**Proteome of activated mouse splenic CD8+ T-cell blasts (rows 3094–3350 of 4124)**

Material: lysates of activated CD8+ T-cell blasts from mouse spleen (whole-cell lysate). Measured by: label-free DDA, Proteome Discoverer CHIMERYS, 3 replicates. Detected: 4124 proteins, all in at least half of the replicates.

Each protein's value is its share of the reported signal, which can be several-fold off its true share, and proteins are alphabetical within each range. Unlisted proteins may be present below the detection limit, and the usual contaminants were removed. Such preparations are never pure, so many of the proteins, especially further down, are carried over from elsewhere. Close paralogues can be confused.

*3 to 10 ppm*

| gene | description | usual location |
| --- | --- | --- |
| Abca7 | ATP-binding cassette sub-family A member 7 | cell membrane and Golgi |
| Abhd16a | Phosphatidylserine lipase ABHD16A | membrane |
| Abitram | Protein Abitram | nucleus and cell projection |
| Acbd3 | Golgi resident protein GCP60 | Golgi and mitochondrion |
| Acy1 | Aminoacylase-1 | cytoplasm |
| Alg8 | Dolichyl pyrophosphate Glc1Man9GlcNAc2 alpha-1,3-glucosyltransferase | endoplasmic reticulum |
| Amdhd2 | N-acetylglucosamine-6-phosphate deacetylase |  |
| Amph | Amphiphysin | cytoplasmic vesicle and secretory vesicle |
| Ankle2 | Ankyrin repeat and LEM domain-containing protein 2 | endoplasmic reticulum |
| Apaf1 | Apoptotic protease-activating factor 1 | cytoplasm |
| Apoo | MICOS complex subunit Mic26 | mitochondrion and endoplasmic reticulum |
| Appl1 | DCC-interacting protein 13-alpha | early endosome membrane and nucleus |
| Arhgap25 | Rho GTPase-activating protein 25 |  |
| Arl6ip6 | ADP-ribosylation factor-like protein 6-interacting protein 6 | nucleus |
| Atp11c | Phospholipid-transporting ATPase 11C | cell membrane and endoplasmic reticulum |
| Atp2c1 | Calcium-transporting ATPase type 2C member 1 | Golgi |
| Baz2a | Bromodomain adjacent to zinc finger domain protein 2A | nucleus and nucleolus |
| Bcl7c | B-cell CLL/lymphoma 7 protein family member C |  |
| Bcor | BCL-6 corepressor | nucleus |
| Bles03 | UPF0696 protein C11orf68 homolog |  |
| Brca1 | Breast cancer type 1 susceptibility protein homolog | nucleus and chromosome |
| Cactin | Splicing factor Cactin | nucleus and cytoplasm |
| Card11 | Caspase recruitment domain-containing protein 11 | cytoplasm and membrane raft |
| Casp1 | Caspase-1 | cytoplasm and cell membrane |
| Ccdc88c | Protein Daple | cytoplasm and cell junction |
| Ccny | Cyclin-Y | cell membrane |
| Ccr4 | C-C chemokine receptor type 4 | cell membrane |
| Ccr5 | C-C chemokine receptor type 5 | cell membrane |
| Cd244 | Natural killer cell receptor 2B4 | membrane and cell membrane |
| Cd274 | Programmed cell death 1 ligand 1 | cell membrane and early endosome membrane |
| Cdc34 | Ubiquitin-conjugating enzyme E2 R1 | cytoplasm and nucleus |
| Cdk5 | Cyclin-dependent kinase 5 | nucleus and cytoplasm |
| Cenpo | Centromere protein O | nucleus and chromosome |
| Cept1 | Choline/ethanolaminephosphotransferase 1 | endoplasmic reticulum and nucleus |
| Cert1 | Ceramide transfer protein | cytoplasm and Golgi |
| Chchd6 | MICOS complex subunit Mic25 | mitochondrion |
| Chek1 | Serine/threonine-protein kinase Chk1 | nucleus and chromosome |
| Clp1 | Polyribonucleotide 5'-hydroxyl-kinase Clp1 | nucleus |
| Cox6b1 | Cytochrome c oxidase subunit 6B1 | mitochondrion |
| Creld2 | Protein disulfide isomerase Creld2 | endoplasmic reticulum |
| Csnk1g3 | Casein kinase I isoform gamma-3 | cytoplasm |
| Ctdp1 | RNA polymerase II subunit A C-terminal domain phosphatase | nucleus and cytoplasm |
| Ctsz | Cathepsin Z | lysosome |
| Cul4a | Cullin-4A |  |
| Cyria | CYFIP-related Rac1 interactor A | membrane |
| Cyth4 | Cytohesin-4 | cell membrane |
| Dcaf5 | DDB1- and CUL4-associated factor 5 |  |
| Dcaf8 | DDB1- and CUL4-associated factor 8 | nucleus and cytoplasm |
| Ddx31 | ATP-dependent DNA helicase DDX31 | nucleus and nucleolus |
| Des | Desmin | cytoplasm and myofibril |
| Dhrs7b | Dehydrogenase/reductase SDR family member 7B | endoplasmic reticulum |
| Dip2a | Disco-interacting protein 2 homolog A | cell membrane and mitochondrion |
| Dr1 | Protein Dr1 | nucleus |
| Dync1i2 | Cytoplasmic dynein 1 intermediate chain 2 | cytoplasm and cytoskeleton |
| Dync1li2 | Cytoplasmic dynein 1 light intermediate chain 2 | cytoplasm and cytoskeleton |
| Dynll2 | Dynein light chain 2, cytoplasmic | cytoplasm and cytoskeleton |
| E2f4 | Transcription factor E2F4 | nucleus |
| Eea1 | Early endosome antigen 1 | cytoplasm and early endosome membrane |
| Ehmt1 | Histone-lysine N-methyltransferase EHMT1 | nucleus and chromosome |
| Eif2ak2 | Interferon-induced, double-stranded RNA-activated protein kinase | cytoplasm and nucleus |
| Eif4e3 | Eukaryotic translation initiation factor 4E type 3 |  |
| Elovl5 | Very long chain fatty acid elongase 5 | endoplasmic reticulum and cell projection |
| Entpd1 | Ectonucleoside triphosphate diphosphohydrolase 1 | membrane and caveola |
| Eomes | Eomesodermin homolog | nucleus |
| Ep300 | Histone acetyltransferase p300 | cytoplasm and nucleus |
| Eri1 | 3'-5' exoribonuclease 1 | cytoplasm and nucleus |
| Fads2 | Acyl-CoA 6-desaturase | endoplasmic reticulum |
| Faim | Fas apoptotic inhibitory molecule 1 | cytoplasm |
| Fam111a | Serine protease FAM111A | nucleus and chromosome |
| Fam3c | Protein FAM3C | secreted and cytoplasmic vesicle |
| Fbxo6 | F-box only protein 6 | cytoplasm |
| Fmnl3 | Formin-like protein 3 | cytoplasm and cell membrane |
| Fxr2 | RNA-binding protein FXR2 | cytoplasm and cytoplasmic ribonucleoprotein granule |
| Gde1 | Glycerophosphodiester phosphodiesterase 1 | cell membrane and cytoplasmic vesicle membrane |
| Ghitm | Growth hormone-inducible transmembrane protein | mitochondrion |
| Gins4 | DNA replication complex GINS protein SLD5 | nucleus and chromosome |
| Gmeb1 | Glucocorticoid modulatory element-binding protein 1 | nucleus and cytoplasm |
| Golt1b | Vesicle transport protein GOT1B | Golgi |
| Gpc1 | Glypican-1 | cell membrane and endosome |
| Gpn2 | GPN-loop GTPase 2 |  |
| Grap | GRB2-related adapter protein | membrane and synapse |
| Gsk3a | Glycogen synthase kinase-3 alpha |  |
| H2-Ab1 | H-2 class II histocompatibility antigen, A beta chain | membrane |
| Hdac7 | Histone deacetylase 7 | nucleus and cytoplasm |
| Hint2 | Adenosine 5'-monophosphoramidase HINT2 | mitochondrion |
| Hmgcl | Hydroxymethylglutaryl-CoA lyase, mitochondrial | mitochondrion and peroxisome |
| Icos | Inducible T-cell costimulator | cell membrane |
| Ifrd2 | Interferon-related developmental regulator 2 |  |
| Ikbkb | Inhibitor of nuclear factor kappa-B kinase subunit beta | cytoplasm and nucleus |
| Il1rap | Interleukin-1 receptor accessory protein | cell membrane and secreted |
| Inpp1 | Inositol polyphosphate 1-phosphatase |  |
| Ints10 | Integrator complex subunit 10 | nucleus |
| Ints7 | Integrator complex subunit 7 | nucleus and chromosome |
| Irag2 | Inositol 1,4,5-triphosphate receptor associated 2 | cytoplasm and endoplasmic reticulum |
| Irf2bp2 | Interferon regulatory factor 2-binding protein 2 | cytoplasm and nucleus |
| Isca2 | Iron-sulfur cluster assembly 2 homolog, mitochondrial | mitochondrion |
| Itga2 | Integrin alpha-2 | membrane |
| Itgb5 | Integrin beta-5 | cell membrane |
| Itpr3 | Inositol 1,4,5-trisphosphate-gated calcium channel ITPR3 | endoplasmic reticulum and cytoplasmic vesicle |
| Jade2 | E3 ubiquitin-protein ligase Jade-2 |  |
| Jmjd6 | Bifunctional arginine demethylase and lysyl-hydroxylase JMJD6 | nucleus and nucleoplasm |
| Kat7 | Histone acetyltransferase KAT7 | nucleus and chromosome |
| Kti12 | Protein KTI12 homolog |  |
| Lipa | Lysosomal acid lipase/cholesteryl ester hydrolase | lysosome |
| Lrch1 | Leucine-rich repeat and calponin homology domain-containing protein 1 | cytoplasm |
| Lrrc32 | Transforming growth factor beta activator LRRC32 | cell membrane and cell surface |
| Lrrc45 | Leucine-rich repeat-containing protein 45 | cytoplasm and cytoskeleton |
| Lsm11 | U7 snRNA-associated Sm-like protein LSm11 | nucleus |
| Lta | Lymphotoxin-alpha | secreted and membrane |
| Lxn | Latexin | cytoplasm |
| Lztr1 | Leucine-zipper-like transcriptional regulator 1 | endomembrane system and recycling endosome |
| Maff | Transcription factor MafF | nucleus |
| Maip1 | m-AAA protease-interacting protein 1, mitochondrial | mitochondrion |
| Map1lc3b | Microtubule-associated protein 1 light chain 3 beta | cytoplasmic vesicle and autophagosome membrane |
| Mbnl3 | Muscleblind-like protein 3 | nucleus and cytoplasm |
| Mmut | Methylmalonyl-CoA mutase, mitochondrial | mitochondrion and cytoplasm |
| Mnat1 | CDK-activating kinase assembly factor MAT1 | nucleus |
| Mrpl13 | Large ribosomal subunit protein uL13m | mitochondrion |
| Mrpl24 | Large ribosomal subunit protein uL24m | mitochondrion |
| Mrpl49 | Large ribosomal subunit protein mL49 | mitochondrion |
| Mrps17 | Small ribosomal subunit protein uS17m | mitochondrion |
| Mrps31 | Small ribosomal subunit protein mS31 | mitochondrion |
| Mtrr | Methionine synthase reductase | cytoplasm |
| Mycbp | c-Myc-binding protein | cytoplasm and nucleus |
| Mycbp2 | E3 ubiquitin-protein ligase MYCBP2 | nucleus and cell projection |
| Naxd | ATP-dependent (S)-NAD(P)H-hydrate dehydratase | mitochondrion |
| Nceh1 | Neutral cholesterol ester hydrolase 1 | cell membrane and microsome |
| Ndufa12 | NADH dehydrogenase [ubiquinone] 1 alpha subcomplex subunit 12 | mitochondrion |
| Ndufa4 | Cytochrome c oxidase subunit NDUFA4 | mitochondrion |
| Ndufb9 | NADH dehydrogenase [ubiquinone] 1 beta subcomplex subunit 9 | mitochondrion |
| Ndufc2 | NADH dehydrogenase [ubiquinone] 1 subunit C2 | mitochondrion |
| Necap2 | Adaptin ear-binding coat-associated protein 2 | cytoplasmic vesicle and clathrin-coated vesicle membrane |
| Nefh | Neurofilament heavy polypeptide | cytoplasm and cytoskeleton |
| Neu3 | Sialidase-3 | cell membrane and membrane |
| Nhlrc3 | NHL repeat-containing protein 3 |  |
| Nipbl | Nipped-B-like protein | nucleus and chromosome |
| Nmes1 | Normal mucosa of esophagus-specific gene 1 protein | nucleus |
| Npc1 | NPC intracellular cholesterol transporter 1 | late endosome membrane and lysosome |
| Nrf1 | Nuclear respiratory factor 1 | nucleus |
| Nsmce3 | Non-structural maintenance of chromosomes element 3 homolog | cytoplasm and nucleus |
| Nt5c2 | Cytosolic purine 5'-nucleotidase | cytoplasm and cytosol |
| Ntpcr | Cancer-related nucleoside-triphosphatase homolog |  |
| Nudt9 | ADP-ribose pyrophosphatase, mitochondrial | mitochondrion |
| Nusap1 | Nucleolar and spindle-associated protein 1 | cytoplasm and nucleus |
| Orc5 | Origin recognition complex subunit 5 | nucleus and chromosome |
| Osbpl9 | Oxysterol-binding protein-related protein 9 | late endosome membrane and Golgi |
| Panx1 | Pannexin-1 | cell membrane and endoplasmic reticulum |
| Parp2 | Poly [ADP-ribose] polymerase 2 | nucleus and chromosome |
| Pask | PAS domain-containing serine/threonine-protein kinase | cytoplasm and nucleus |
| Patl1 | Protein PAT1 homolog 1 | cytoplasm and p-body |
| Pdcd1 | Programmed cell death protein 1 | cell membrane |
| Pdlim5 | PDZ and LIM domain protein 5 | postsynaptic density and presynapse |
| Pex16 | Peroxisomal membrane protein PEX16 | peroxisome |
| Pex3 | Peroxisomal biogenesis factor 3 | peroxisome |
| Pithd1 | PITH domain-containing protein 1 | cytoplasm |
| Pkn2 | Serine/threonine-protein kinase N2 | cytoplasm and nucleus |
| Plekhf2 | Pleckstrin homology domain-containing family F member 2 | early endosome membrane and endoplasmic reticulum |
| Plxnb2 | Plexin-B2 | cell membrane |
| Pole3 | DNA polymerase epsilon subunit 3 | nucleus |
| Polrmt | DNA-directed RNA polymerase, mitochondrial | mitochondrion |
| Postn | Periostin | Golgi and secreted |
| Ppip5k2 | Inositol hexakisphosphate and diphosphoinositol-pentakisphosphate kinase 2 | cytoplasm and cytosol |
| Ppp1r9b | Neurabin-2 | cytoplasm and cytoskeleton |
| Prkcd | Protein kinase C delta type | cytoplasm and perinuclear region |
| Prpf39 | Pre-mRNA-processing factor 39 | nucleus |
| Ptgr3 | Prostaglandin reductase-3 | peroxisome |
| Ptpn22 | Tyrosine-protein phosphatase non-receptor type 22 | cytoplasm |
| Ptpre | Receptor-type tyrosine-protein phosphatase epsilon | cell membrane and cytoplasm |
| Ptrh2 | Peptidyl-tRNA hydrolase 2, mitochondrial | mitochondrion |
| Pus7l | Pseudouridylate synthase PUS7L |  |
| Qki | KH domain-containing RNA-binding protein QKI | cytoplasm and nucleus |
| Qrich1 | Transcriptional regulator QRICH1 | nucleus and cytoplasm |
| Qtrt1 | Queuine tRNA-ribosyltransferase catalytic subunit 1 | cytoplasm and mitochondrion |
| Qtrt2 | Queuine tRNA-ribosyltransferase accessory subunit 2 | cytoplasm and mitochondrion |
| Ralgapa2 | Ral GTPase-activating protein subunit alpha-2 | cytoplasm |
| Rassf5 | Ras association domain-containing protein 5 | cytoplasm and cytoskeleton |
| Rbbp6 | E3 ubiquitin-protein ligase RBBP6 | nucleus and nucleolus |
| Rbm4 | RNA-binding protein 4 | nucleus and nucleolus |
| Rbm43 | RNA-binding protein 43 |  |
| Rbm45 | RNA-binding protein 45 | cytoplasm and nucleus |
| Rbm5 | RNA-binding protein 5 | nucleus |
| Rbms1 | RNA-binding motif, single-stranded-interacting protein 1 | nucleus |
| Rcc1l | RCC1-like G exchanging factor-like protein | mitochondrion |
| Rer1 | Protein RER1 | Golgi |
| Rgs10 | Regulator of G-protein signaling 10 | cytoplasm and cytosol |
| Rhoh | Rho-related GTP-binding protein RhoH | cytoplasm and cell membrane |
| Rilpl1 | RILP-like protein 1 | cytoplasm and cytosol |
| Riox1 | Ribosomal oxygenase 1 | nucleus and nucleolus |
| Rpp38 | Ribonuclease P protein subunit p38 | nucleus and nucleolus |
| Rpp40 | Ribonuclease P protein subunit p40 | nucleus and nucleolus |
| S100a6 | Protein S100-A6 | nucleus and cytoplasm |
| Saal1 | Protein SAAL1 | nucleus |
| Scrib | Protein scribble homolog | cell membrane and cell junction |
| Scyl2 | SCY1-like protein 2 | cytoplasmic vesicle and clathrin-coated vesicle |
| Sec23a | Protein transport protein Sec23A | cytoplasmic vesicle and copii-coated vesicle membrane |
| Selenoh | Selenoprotein H |  |
| Setd1a | Histone-lysine N-methyltransferase SETD1A | nucleus and chromosome |
| Shkbp1 | SH3KBP1-binding protein 1 | lysosome |
| Sigmar1 | Sigma non-opioid intracellular receptor 1 | nucleus and cytoplasmic vesicle |
| Slc25a22 | Mitochondrial glutamate carrier 1 | mitochondrion |
| Slc43a3 | Equilibrative nucleobase transporter 1 | basolateral cell membrane |
| Slc4a7 | Sodium bicarbonate cotransporter 3 | basolateral cell membrane and apical cell membrane |
| Smad2 | Mothers against decapentaplegic homolog 2 | cytoplasm and nucleus |
| Smap2 | Stromal membrane-associated protein 2 | cytoplasm |
| Smpdl3b | Acid sphingomyelinase-like phosphodiesterase 3b | secreted and cell membrane |
| Smyd5 | Protein-lysine N-trimethyltransferase SMYD5 | cytoplasm |
| Spout1 | 28S rRNA (uridine-N(3))-methyltransferase | cytoplasm and cytoskeleton |
| St14 | Suppressor of tumorigenicity 14 protein homolog | membrane |
| Stambp | STAM-binding protein | nucleus and membrane |
| Stambpl1 | AMSH-like protease |  |
| Stub1 | E3 ubiquitin-protein ligase CHIP | cytoplasm and nucleus |
| Stx5 | Syntaxin-5 | endoplasmic reticulum and Golgi |
| Stx6 | Syntaxin-6 | Golgi and recycling endosome membrane |
| Supt4h1a | Transcription elongation factor SPT4-A | nucleus |
| Swi5 | DNA repair protein SWI5 homolog | nucleus |
| Taf6 | Transcription initiation factor TFIID subunit 6 | nucleus |
| Tamm41 | Phosphatidate cytidylyltransferase, mitochondrial | mitochondrion |
| Taok1 | Serine/threonine-protein kinase TAO1 | cytoplasm |
| Tbc1d17 | TBC1 domain family member 17 | cytoplasmic vesicle and autophagosome |
| Tbc1d8b | TBC1 domain family member 8B | cytoplasm and cytosol |
| Tfdp1 | Transcription factor Dp-1 | nucleus and cytoplasm |
| Thoc5 | THO complex subunit 5 homolog | nucleus and cytoplasm |
| Timm17b | Mitochondrial import inner membrane translocase subunit Tim17-B | mitochondrion |
| Timm8a1 | Mitochondrial import inner membrane translocase subunit Tim8 A | mitochondrion |
| Tlk1 | Serine/threonine-protein kinase tousled-like 1 | nucleus |
| Tmem126a | Transmembrane protein 126A | mitochondrion |
| Tmx4 | Thioredoxin-related transmembrane protein 4 | nucleus and endoplasmic reticulum |
| Traf5 | TNF receptor-associated factor 5 | cytoplasm and cytosol |
| Tram1 | Translocating chain-associated membrane protein 1 | endoplasmic reticulum |
| Trappc1 | Trafficking protein particle complex subunit 1 | Golgi and endoplasmic reticulum |
| Trappc9 | Trafficking protein particle complex subunit 9 | Golgi and endoplasmic reticulum |
| Trim21 | E3 ubiquitin-protein ligase TRIM21 | cytoplasm and cytoplasmic vesicle |
| Trir | Telomerase RNA component interacting RNase |  |
| Ttc14 | Tetratricopeptide repeat protein 14 |  |
| Uba5 | Ubiquitin-like modifier-activating enzyme 5 | cytoplasm and nucleus |
| Ubap2 | Ubiquitin-associated protein 2 | nucleus and chromosome |
| Ube2h | Ubiquitin-conjugating enzyme E2 H |  |
| Ube2q1 | Ubiquitin-conjugating enzyme E2 Q1 | nucleus and cell projection |
| Ubxn7 | UBX domain-containing protein 7 | nucleus |
| Usp36 | Ubiquitin carboxyl-terminal hydrolase 36 | nucleus and nucleolus |
| Usp8 | Ubiquitin carboxyl-terminal hydrolase 8 | cytoplasm and nucleus |
| Vamp8 | Vesicle-associated membrane protein 8 | lysosome and late endosome membrane |
| Vps33b | Vacuolar protein sorting-associated protein 33B | late endosome membrane and lysosome |
| Vps37c | Vacuolar protein sorting-associated protein 37C | late endosome membrane |
| Vrk2 | Serine/threonine-protein kinase VRK2 | cytoplasm and endoplasmic reticulum |
| Vwa8 | von Willebrand factor A domain-containing protein 8 | mitochondrion |
| Washc5 | WASH complex subunit 5 | cytoplasm and cytosol |
| Wdr11 | WD repeat-containing protein 11 | cytoplasm and cytoskeleton |
| Wdr44 | WD repeat-containing protein 44 | cytoplasm and cytosol |
| Wiz | Protein Wiz | nucleus |
| Wwp2 | NEDD4-like E3 ubiquitin-protein ligase WWP2 | nucleus |
| Xpo6 | Exportin-6 | nucleus and cytoplasm |
| Xylt2 | Xylosyltransferase 2 | Golgi and secreted |
| Zcchc8 | Zinc finger CCHC domain-containing protein 8 | nucleus and nucleoplasm |
| Zdhhc20 | Palmitoyltransferase ZDHHC20 | Golgi and cell membrane |
| Znf592 | Zinc finger protein 592 | nucleus |
| Zswim8 | Zinc finger SWIM domain-containing protein 8 | cytoplasm and cytosol |